## Secreted glycoproteins captured from the culture medium of human HEK293T cells with normal TECPR2

Human HEK293T cells were fed a sugar analogue that carries a clickable chemical group, so newly made glycoproteins become tagged. Tagged glycoproteins released into the medium were biotinylated by click chemistry and pulled down, and the result is compared with the same capture from unlabelled cells. TECPR2 is a protein needed for ER-to-Golgi export and for autophagy, and its loss causes hereditary sensory and autonomic neuropathy type 9. These are the parental cells with intact TECPR2.

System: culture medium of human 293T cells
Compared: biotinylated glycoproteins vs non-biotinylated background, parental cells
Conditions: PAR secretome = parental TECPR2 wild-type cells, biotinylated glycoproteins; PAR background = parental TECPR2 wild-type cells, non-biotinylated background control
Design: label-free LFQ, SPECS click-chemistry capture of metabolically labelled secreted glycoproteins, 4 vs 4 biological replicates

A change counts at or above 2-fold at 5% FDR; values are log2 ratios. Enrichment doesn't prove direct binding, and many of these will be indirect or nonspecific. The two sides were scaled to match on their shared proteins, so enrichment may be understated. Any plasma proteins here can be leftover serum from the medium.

Of 260 proteins compared, 108 were enriched.

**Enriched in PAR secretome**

| gene | protein name | log2 fold change | q |
| --- | --- | --- | --- |
| NID1 | Nidogen-1 | +11.3 | 4e-08 |
| FSTL1 | Follistatin-related protein 1 | +10.3 | 4e-08 |
| FBN2 | Fibrillin-2 | +10.3 | 2e-07 |
| GOLM1 | Golgi membrane protein 1 | +9.2 | 8e-07 |
| CPE | Carboxypeptidase E | +8.8 | 1e-07 |
| LGALS3BP | Galectin-3-binding protein | +8.3 | 1e-07 |
| LAMB1 | Laminin subunit beta-1 | +7.9 | 2e-07 |
| CLU | Clusterin | +7.7 | 3e-07 |
| QPCT | Glutaminyl-peptide cyclotransferase | +7.1 | 2e-06 |
| NELL2 | Protein kinase C-binding protein NELL2 | +6.4 | 8e-07 |
| NUCB1 | Nucleobindin-1 | +6.3 | 7e-05 |
| QSOX1 | Sulfhydryl oxidase 1 | +5.5 | 5e-06 |
| LAMC1 | Laminin subunit gamma-1 | +5.5 | 2e-05 |
| APP | Amyloid-beta precursor protein | +5.3 | 0.0004 |
| GGH | Gamma-glutamyl hydrolase | +5.3 | 0.001 |
| HYOU1 | Hypoxia up-regulated protein 1 | +5.2 | 0.0004 |
| TNC | Tenascin | +5.0 | 0.0002 |
| NEO1 | Neogenin | +4.7 | 7e-06 |
| COCH | Cochlin | +4.6 | 7e-05 |
| LTBP1 | Latent-transforming growth factor beta-binding protein 1 | +4.4 | 0.002 |
| NRP1 | Neuropilin-1 | +4.3 | 6e-05 |
| BMP1 | Bone morphogenetic protein 1 | +4.2 | 5e-05 |
| TIMP1 | Metalloproteinase inhibitor 1 | +4.2 | 0.0001 |
| PVR | Poliovirus receptor | +4.1 | 0.0001 |
| DSG2 | Desmoglein-2 | +4.1 | 0.0007 |
| BTD | Biotinidase | +4.0 | 0.0007 |
| CLSTN3 | Calsyntenin-3 | +3.8 | 0.01 |
| TGFB1 | Transforming growth factor beta-1 proprotein | +3.4 | 0.0007 |
| ADAMTS1 | A disintegrin and metalloproteinase with thrombospondin motifs 1 | +3.3 | 0.002 |
| MET | Hepatocyte growth factor receptor | +3.2 | 0.0001 |
| C1R | Complement C1r subcomponent | +3.1 | 0.003 |
| ADGRG6 | Adhesion G-protein coupled receptor G6 | +2.7 | 0.0007 |
| HSPA13 | Heat shock 70 kDa protein 13 | +2.7 | 0.003 |
| LTBP3 | Latent-transforming growth factor beta-binding protein 3 | +2.7 | 0.002 |
| CCN2 | CCN family member 2 | +2.6 | 0.002 |
| ATRN | Attractin | +2.6 | 0.004 |
| PAM | Peptidyl-glycine alpha-amidating monooxygenase | +2.5 | 0.002 |
| FN1 | Fibronectin | +2.5 | 0.006 |
| DAG1 | Dystroglycan 1 | +2.5 | 0.006 |
| CLSTN1 | Calsyntenin-1 | +2.4 | 0.006 |
| CPD | Carboxypeptidase D | +2.3 | 0.01 |
| ENPP2 | Autotaxin | +2.3 | 0.02 |
| SMOC1 | SPARC-related modular calcium-binding protein 1 | +2.2 | 0.01 |
| PLAT | Tissue-type plasminogen activator | +2.1 | 0.02 |
| LPL | Lipoprotein lipase | +2.1 | 0.01 |
| CNTN4 | Contactin-4 | +1.8 | 0.01 |
| OSMR | Oncostatin-M-specific receptor subunit beta | +1.6 | 0.02 |
| SPARC | SPARC | +1.6 | 0.02 |
| GANAB | Neutral alpha-glucosidase AB | +1.6 | 0.02 |
| COL6A1 | Collagen alpha-1(VI) chain | +1.5 | 0.02 |
| MAN2A1 | Alpha-mannosidase 2 | +1.5 | 0.05 |
| HSP90B1 | Endoplasmin | +1.3 | 0.02 |

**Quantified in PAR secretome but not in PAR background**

| gene name | name | replicates detected |
| --- | --- | --- |
| NID2 | Nidogen-2 | 4/4 |
| NOMO2/NOMO1/NOMO3 | BOS complex subunit NOMO2 | 4/4 |
| GRN | Progranulin | 4/4 |
| NPTX1 | Neuronal pentraxin-1 | 4/4 |
| SEZ6L2 | Seizure 6-like protein 2 | 4/4 |
| B4GALT3 | Beta-1,4-galactosyltransferase 3 | 4/4 |
| PSAP | Prosaposin | 4/4 |
| PTPRK | Receptor-type tyrosine-protein phosphatase kappa | 4/4 |
| APOE | Apolipoprotein E | 4/4 |
| MFAP2 | Microfibrillar-associated protein 2 | 4/4 |
| LMAN2 | Vesicular integral-membrane protein VIP36 | 4/4 |
| COL4A2 | Collagen alpha-2(IV) chain | 4/4 |
| MGAT5 | Alpha-1,6-mannosylglycoprotein 6-beta-N-acetylglucosaminyltransferase A | 4/4 |
| ADAM9 | Disintegrin and metalloproteinase domain-containing protein 9 | 4/4 |
| LRP2 | Low-density lipoprotein receptor-related protein 2 | 4/4 |
| COL14A1 | Collagen alpha-1(XIV) chain | 4/4 |
| CLSTN2 | Calsyntenin-2 | 4/4 |
| LTBP4 | Latent-transforming growth factor beta-binding protein 4 | 4/4 |
| ATP6AP1 | V-type proton ATPase subunit S1 | 4/4 |
| LAMA1 | Laminin subunit alpha-1 | 4/4 |
| AGRN | Agrin | 4/4 |
| TWSG1 | Twisted gastrulation protein homolog 1 | 4/4 |
| RNASET2 | Ribonuclease T2 | 4/4 |
| ADAMTS8 | A disintegrin and metalloproteinase with thrombospondin motifs 8 | 4/4 |
| GLA | Alpha-galactosidase A | 4/4 |
| PDGFD | Platelet-derived growth factor D | 4/4 |
| CHST11 | Carbohydrate sulfotransferase 11 | 4/4 |
| LAMP1 | Lysosome-associated membrane glycoprotein 1 | 4/4 |
| JAG1 | Protein jagged-1 | 4/4 |
| IGFBPL1 | Insulin-like growth factor-binding protein-like 1 | 4/4 |
| EPHA7 | Ephrin type-A receptor 7 | 4/4 |
| B4GALT1 | Beta-1,4-galactosyltransferase 1 | 4/4 |
| CHST14 | Carbohydrate sulfotransferase 14 | 4/4 |
| TNFRSF21 | Tumor necrosis factor receptor superfamily member 21 | 4/4 |
| SELENOP | Selenoprotein P | 4/4 |
| ATF6B | Cyclic AMP-dependent transcription factor ATF-6 beta | 4/4 |
| TMEM132A | Transmembrane protein 132A | 4/4 |
| CCN3 | CCN family member 3 | 4/4 |
| GBA1 | Lysosomal acid glucosylceramidase | 4/4 |
| GCNT1 | Beta-1,3-galactosyl-O-glycosyl-glycoprotein beta-1,6-N-acetylglucosaminyltransferase | 4/4 |
| IL1RAP | Interleukin-1 receptor accessory protein | 4/4 |
| SERPINI1 | Neuroserpin | 4/4 |
| FRAS1 | Extracellular matrix organizing protein FRAS1 | 4/4 |
| ADAM17 | Disintegrin and metalloproteinase domain-containing protein 17 | 4/4 |
| B3GNT5 | Lactosylceramide 1,3-N-acetyl-beta-D-glucosaminyltransferase | 4/4 |
| MGAT1 | Alpha-1,3-mannosyl-glycoprotein 2-beta-N-acetylglucosaminyltransferase | 4/4 |
| GDF11 | Growth/differentiation factor 11 | 4/4 |
| P3H1 | Prolyl 3-hydroxylase 1 | 4/4 |
| PRCP | Lysosomal Pro-X carboxypeptidase | 4/4 |
| HLA-C | HLA class I histocompatibility antigen, C alpha chain | 4/4 |
| CDH2 | Cadherin-2 | 4/4 |
| PTPRJ | Receptor-type tyrosine-protein phosphatase eta | 4/4 |
| PLOD3 | Multifunctional procollagen lysine hydroxylase and glycosyltransferase LH3 | 4/4 |
| RPL11 | Large ribosomal subunit protein uL5 | 4/4 |
| LAMA5 | Laminin subunit alpha-5 | 4/4 |
| SERPING1 | Plasma protease C1 inhibitor | 4/4 |

Basement-membrane components lead the list, including nidogen-1, laminin beta-1 and gamma-1, and collagen IV alpha-2, along with neuronal secretory proteins such as carboxypeptidase E, NELL2 and neuronal pentraxin-1. Because the reference is a capture from unlabelled cells, the folds measure enrichment by the labelling and not secreted amounts. Membrane proteins such as GOLM1 and LAMP1 probably appear as shed or released forms.